Protein content of wild-type mouse neural retina (rows 1–207 of 2077)

Neural retinas were peeled from the retinal pigment epithelium of wild-type mouse eyes after removal of the lens and anterior chamber. Each retina was homogenized in urea buffer and analysed by label-free shotgun proteomics. These animals served as controls for mice lacking adiponectin receptor 1, a gene whose mutations cause retinitis pigmentosa.

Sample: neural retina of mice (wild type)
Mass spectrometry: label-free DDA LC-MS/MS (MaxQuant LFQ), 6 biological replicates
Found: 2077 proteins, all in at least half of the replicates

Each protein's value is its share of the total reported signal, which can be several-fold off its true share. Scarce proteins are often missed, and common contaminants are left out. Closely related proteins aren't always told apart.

Rank	Symbol	Name	Share (%)
1	Eno1	Alpha-enolase	5.2
2	H2bc7/Hist1h2bp/H2bc3/…	Histone H2B type 1-F/J/L	4.1
3	Gapdh	Glyceraldehyde-3-phosphate dehydrogenase	4
4	Pkm	Pyruvate kinase PKM	2.8
5	Tuba1a/Tuba1c/Tuba3a	Tubulin alpha-1A chain	2.8
6	H2aj/H2ac12/H2ac15/…	Histone H2A.J	2.4
7	H4c1	Histone H4	2.3
8	Sag	S-arrestin	2.3
9	Actg1	Actin, cytoplasmic 2	2.2
10	Gnb1	Guanine nucleotide-binding protein G(I)/G(S)/G(T) subunit beta-1	2.1
11	Glul	Glutamine synthetase	2
12	Tubb4b	Tubulin beta-4B chain	1.6
13	Ldha	L-lactate dehydrogenase A chain	1.5
14	Aldoa	Fructose-bisphosphate aldolase A	1.5
15	Atp1a3	Sodium/potassium-transporting ATPase subunit alpha-3	1.5
16	Gnat1	Guanine nucleotide-binding protein G(t) subunit alpha-1	1.3
17	H3-3a/H3-5	Histone H3.3	1.2
18	Pgk1	Phosphoglycerate kinase 1	1.2
19	Ckb	Creatine kinase B-type	1.1
20	Hspa8	Heat shock cognate 71 kDa protein	1
21	Hsp90aa1	Heat shock protein HSP 90-alpha	0.88
22	Atp5f1b	ATP synthase F(1) complex catalytic subunit beta, mitochondrial	0.86
23	Pgam1	Phosphoglycerate mutase 1	0.82
24	Dpysl2	Dihydropyrimidinase-related protein 2	0.78
25	Vim	Vimentin	0.78
26	Atp5f1a	ATP synthase F(1) complex subunit alpha, mitochondrial	0.73
27	Tpi1	Triosephosphate isomerase	0.71
28	Gngt1	Guanine nucleotide-binding protein G(T) subunit gamma-T1	0.67
29	Ppia	Peptidyl-prolyl cis-trans isomerase A	0.64
30	Slc25a4	ADP/ATP translocase 1	0.63
31	Hnrnpa2b1	Heterogeneous nuclear ribonucleoproteins A2/B1	0.58
32	Cltc	Clathrin heavy chain 1	0.57
33	Mdh2	Malate dehydrogenase, mitochondrial	0.56
34	Tkt	Transketolase	0.54
35	Vdac1	Non-selective voltage-gated ion channel VDAC1	0.51
36	Lmnb1	Lamin-B1	0.46
37	Mdh1	Malate dehydrogenase, cytoplasmic	0.44
38	Ywhaz	14-3-3 protein zeta/delta	0.42
39	Ncam1	Neural cell adhesion molecule 1	0.42
40	Hmgb1	High mobility group protein B1	0.41
41	Stxbp1	Syntaxin-binding protein 1	0.39
42	Got1	Aspartate aminotransferase, cytoplasmic	0.38
43	Ywhae	14-3-3 protein epsilon	0.37
44	Epb41l2	Band 4.1-like protein 2	0.37
45	Ca2	Carbonic anhydrase 2	0.36
46	Sptan1	Spectrin alpha chain, non-erythrocytic 1	0.35
47	Gpi	Glucose-6-phosphate isomerase	0.34
48	Tubb2b	Tubulin beta-2B chain	0.33
49	Calm3/Calm2/Calm1/…	Calmodulin-3	0.33
50	Eef1a1	Elongation factor 1-alpha 1	0.33
51	Hnrnpu	Heterogeneous nuclear ribonucleoprotein U	0.32
52	Aco2	Aconitate hydratase, mitochondrial	0.32
53	Hnrnpa3	Heterogeneous nuclear ribonucleoprotein A3	0.31
54	Nsf	Vesicle-fusing ATPase	0.3
55	Got2	Aspartate aminotransferase, mitochondrial	0.3
56	Hnrnpk	Heterogeneous nuclear ribonucleoprotein K	0.26
57	Prdx2	Peroxiredoxin-2	0.25
58	Map1b	Microtubule-associated protein 1B	0.23
59	Sptbn1	Spectrin beta chain, non-erythrocytic 1	0.23
60	Tubb5	Tubulin beta-5 chain	0.22
61	Dync1h1	Cytoplasmic dynein 1 heavy chain 1	0.22
62	Alb	Albumin	0.22
63	Ncl	Nucleolin	0.22
64	Pdc	Phosducin	0.22
65	Hba	Hemoglobin subunit alpha	0.21
66	Gnao1	Guanine nucleotide-binding protein G(o) subunit alpha	0.21
67	Dpysl3	Dihydropyrimidinase-related protein 3	0.21
68	Cse1l	Exportin-2	0.21
69	Rlbp1	Retinaldehyde-binding protein 1	0.2
70	Atp6v1a	V-type proton ATPase catalytic subunit A	0.2
71	Uba1	Ubiquitin-like modifier-activating enzyme 1	0.2
72	Hk1	Hexokinase-1	0.19
73	Vcp	Transitional endoplasmic reticulum ATPase	0.19
74	Hnrnpa1	Heterogeneous nuclear ribonucleoprotein A1	0.19
75	Anp32a	Acidic leucine-rich nuclear phosphoprotein 32 family member A	0.19
76	Hnrnpd	Heterogeneous nuclear ribonucleoprotein D0	0.18
77	Hbb-b1/Hbb-b2	Hemoglobin subunit beta-1	0.18
78	Aldoc	Fructose-bisphosphate aldolase C	0.18
79	Pebp1	Phosphatidylethanolamine-binding protein 1	0.18
80	Dnm1	Dynamin-1	0.18
81	Pde6b	Rod cGMP-specific 3',5'-cyclic phosphodiesterase subunit beta	0.18
82	Sfpq	Splicing factor, proline- and glutamine-rich	0.17
83	Basp1	Brain acid soluble protein 1	0.17
84	Slc25a3	Solute carrier family 25 member 3	0.17
85	H2az2/H2az1	Histone H2A.V	0.17
86	Rcvrn	Recoverin	0.17
87	Rho	Rhodopsin	0.16
88	Rbp3	Retinol-binding protein 3	0.16
89	Hspa5	Endoplasmic reticulum chaperone BiP	0.16
90	Rom1	Rod outer segment membrane protein 1	0.16
91	Atp1b2	Sodium/potassium-transporting ATPase subunit beta-2	0.16
92	Atp6v1b2	V-type proton ATPase subunit B, brain isoform	0.16
93	Vamp2	Vesicle-associated membrane protein 2	0.16
94	Hsp90ab1	Heat shock protein HSP 90-beta	0.16
95	Hmgb2	High mobility group protein B2	0.15
96	Prph2	Peripherin-2	0.15
97	Atp1a1	Sodium/potassium-transporting ATPase subunit alpha-1	0.15
98	Arrb1	Beta-arrestin-1	0.15
99	Syt1	Synaptotagmin-1	0.15
100	Hspd1	60 kDa heat shock protein, mitochondrial	0.15
101	Ddx5	Probable ATP-dependent RNA helicase DDX5	0.14
102	Slc25a5	ADP/ATP translocase 2	0.14
103	Hnrnph1	Heterogeneous nuclear ribonucleoprotein H	0.14
104	Calr	Calreticulin	0.14
105	H2ac20/Hist2h2aa1	Histone H2A type 2-C	0.14
106	Hnrnpm	Heterogeneous nuclear ribonucleoprotein M	0.14
107	Vdac2	Non-selective voltage-gated ion channel VDAC2	0.14
108	Hnrnpl	Heterogeneous nuclear ribonucleoprotein L	0.14
109	Slc12a5	Solute carrier family 12 member 5	0.13
110	Snap25	Synaptosomal-associated protein 25	0.13
111	Gdi1	Rab GDP dissociation inhibitor alpha	0.13
112	Dpysl4	Dihydropyrimidinase-related protein 4	0.13
113	Atp1b1	Sodium/potassium-transporting ATPase subunit beta-1	0.13
114	Ywhab	14-3-3 protein beta/alpha	0.12
115	Ldhb	L-lactate dehydrogenase B chain	0.12
116	Hnrnpc	Heterogeneous nuclear ribonucleoproteins C1/C2	0.12
117	Prdx1	Peroxiredoxin-1	0.12
118	Actc1/Acta2/Actg2	Actin, alpha cardiac muscle 1	0.12
119	Matr3	Matrin-3	0.12
120	Rps27a/Ubb/Ubc	Ubiquitin-ribosomal protein eS31 fusion protein	0.12
121	Impdh1	Inosine-5'-monophosphate dehydrogenase 1	0.12
122	Pcbp3	Poly(rC)-binding protein 3	0.12
123	Taldo1	Transaldolase	0.11
124	Cfl1	Cofilin-1	0.11
125	Eno2	Gamma-enolase	0.11
126	Hspa4	Heat shock 70 kDa protein 4	0.11
127	Anp32e	Acidic leucine-rich nuclear phosphoprotein 32 family member E	0.11
128	Cs	Citrate synthase, mitochondrial	0.11
129	H1-2	Histone H1.2	0.1
130	Pdia3	Protein disulfide-isomerase A3	0.1
131	Ran	GTP-binding nuclear protein Ran	0.1
132	Rab3a	Ras-related protein Rab-3A	0.1
133	Rbmxl1	RNA binding motif protein, X-linked-like-1	0.1
134	Eef2	Elongation factor 2	0.1
135	Hsp90b1	Endoplasmin	0.1
136	Uqcrc1	Cytochrome b-c1 complex subunit 1, mitochondrial	0.1
137	Psip1	PC4 and SFRS1-interacting protein	0.1
138	Mif	Macrophage migration inhibitory factor	0.1
139	Rs1	Retinoschisin	0.099
140	Fam169a	Soluble lamin-associated protein of 75 kDa	0.099
141	Hmgn2	Non-histone chromosomal protein HMG-17	0.098
142	Grk1	Rhodopsin kinase GRK1	0.098
143	Bsg	Basigin	0.098
144	Uchl1	Ubiquitin carboxyl-terminal hydrolase isozyme L1	0.097
145	Atp5f1c	ATP synthase F(1) complex subunit gamma, mitochondrial	0.097
146	Hspa1a	Heat shock 70 kDa protein 1A	0.096
147	Prdx6	Peroxiredoxin-6	0.096
148	Cox4i1	Cytochrome c oxidase subunit 4 isoform 1, mitochondrial	0.096
149	Atp2b1	Plasma membrane calcium-transporting ATPase 1	0.095
150	Atp5pd	ATP synthase peripheral stalk subunit d, mitochondrial	0.095
151	Atp5po	ATP synthase peripheral stalk subunit OSCP, mitochondrial	0.095
152	Canx	Calnexin	0.094
153	Hspa4l	Heat shock 70 kDa protein 4L	0.093
154	Sncb	Beta-synuclein	0.093
155	Map4	Microtubule-associated protein 4	0.092
156	Wdr1	WD repeat-containing protein 1	0.092
157	Ckmt1	Creatine kinase U-type, mitochondrial	0.092
158	Srsf1	Serine/arginine-rich splicing factor 1	0.09
159	Pacsin1	Protein kinase C and casein kinase substrate in neurons protein 1	0.09
160	Pfkl	ATP-dependent 6-phosphofructokinase, liver type	0.09
161	Acly	ATP-citrate synthase	0.088
162	Ddx39b	Spliceosome RNA helicase Ddx39b	0.087
163	Crocc	Rootletin	0.087
164	Ywhag	14-3-3 protein gamma	0.085
165	Atp6v0a1	V-type proton ATPase 116 kDa subunit a 1	0.085
166	Crmp1	Dihydropyrimidinase-related protein 1	0.084
167	Rtn4	Reticulon-4	0.084
168	Nono	Non-POU domain-containing octamer-binding protein	0.084
169	Crym	Ketimine reductase mu-crystallin	0.084
170	Idh3a	Isocitrate dehydrogenase [NAD] subunit alpha, mitochondrial	0.083
171	Stx1b	Syntaxin-1B	0.083
172	Ywhaq	14-3-3 protein theta	0.081
173	Cct3	T-complex protein 1 subunit gamma	0.081
174	Atp6v1e1	V-type proton ATPase subunit E 1	0.08
175	Cct8	T-complex protein 1 subunit theta	0.078
176	Ppp2r1a	Serine/threonine-protein phosphatase 2A 65 kDa regulatory subunit A alpha isoform	0.078
177	Ppa1	Inorganic pyrophosphatase	0.078
178	Ptma	Prothymosin alpha	0.077
179	Ahcy	Adenosylhomocysteinase	0.075
180	Fus	RNA-binding protein FUS	0.075
181	Dhx9	ATP-dependent RNA helicase A	0.075
182	Syn1	Synapsin-1	0.074
183	Dld	Dihydrolipoyl dehydrogenase, mitochondrial	0.074
184	Cox6c	Cytochrome c oxidase subunit 6C	0.072
185	Gpm6a	Neuronal membrane glycoprotein M6-a	0.071
186	P4hb	Protein disulfide-isomerase	0.071
187	Uqcrc2	Cytochrome b-c1 complex subunit 2, mitochondrial	0.071
188	Pfkp	ATP-dependent 6-phosphofructokinase, platelet type	0.071
189	Cplx4	Complexin-4	0.071
190	Park7	Parkinson disease protein 7 homolog	0.07
191	Pde6a	Rod cGMP-specific 3',5'-cyclic phosphodiesterase subunit alpha	0.07
192	Immt	MICOS complex subunit Mic60	0.068
193	Npepps	Puromycin-sensitive aminopeptidase	0.068
194	Cct2	T-complex protein 1 subunit beta	0.067
195	Atp5pb	ATP synthase peripheral stalk subunit b, mitochondrial	0.067
196	Cadps	Calcium-dependent secretion activator 1	0.066
197	Eif4a1	Eukaryotic initiation factor 4A-I	0.066
198	Sdha	Succinate dehydrogenase [ubiquinone] flavoprotein subunit, mitochondrial	0.065
199	Myef2	Myelin expression factor 2	0.065
200	Cadm1	Cell adhesion molecule 1	0.064
201	Guk1	Guanylate kinase	0.064
202	Ndufs1	NADH-ubiquinone oxidoreductase 75 kDa subunit, mitochondrial	0.063
203	Gnb3	Guanine nucleotide-binding protein G(I)/G(S)/G(T) subunit beta-3	0.062
204	Glo1	Lactoylglutathione lyase	0.062
205	Hdgf	Hepatoma-derived growth factor	0.062
206	Hspa9	Stress-70 protein, mitochondrial	0.061
207	Pgm1	Phosphoglucomutase-1	0.06

Glycolytic enzymes such as enolase, GAPDH, pyruvate kinase and lactate dehydrogenase rank high, in line with the heavy aerobic glycolysis of the retina. Rod phototransduction proteins are also prominent, among them S-arrestin, transducin alpha, beta and gamma subunits (Gnat1, Gnb1, Gngt1), as is the Müller glial enzyme glutamine synthetase.